# Pleurotus ostreatus PLEOSDRAFT_1035282 alpha-1,2-Mannosidase

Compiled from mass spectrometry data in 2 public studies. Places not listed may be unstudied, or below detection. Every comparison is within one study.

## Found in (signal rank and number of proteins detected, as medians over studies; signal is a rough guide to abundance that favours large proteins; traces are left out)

- cultured cells	#670 of 3500 (2 studies, 630 to 720)

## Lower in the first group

- Pleurotus ostreatus mycelium grown in submerged culture; xylose only vs glucose only as carbon source: 1.6× (n=2)
- Pleurotus ostreatus mycelium grown in submerged culture; 30% glucose/70% xylose vs glucose only as carbon source: 1.9× (n=2)